VMO1, Vitelline membrane outer layer protein 1, Gallus gallus

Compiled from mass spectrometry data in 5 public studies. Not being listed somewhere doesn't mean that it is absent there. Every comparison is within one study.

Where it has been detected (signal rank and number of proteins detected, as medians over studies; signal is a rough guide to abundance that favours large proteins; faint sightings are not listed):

• egg vitelline membrane  rank 4 of 120 (1 study)
• egg tooth  rank 200 of 1400 (1 study)
• midbrain  rank 810 of 5800 (1 study)
• upper beak epithelium  rank 820 of 1500 (1 study)
• brain  rank 1900 of 6300 (1 study)

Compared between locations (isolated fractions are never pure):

• migrasomes (collagen) vs cell body — Gallus gallus embryo cells — 2.1x higher (n=3)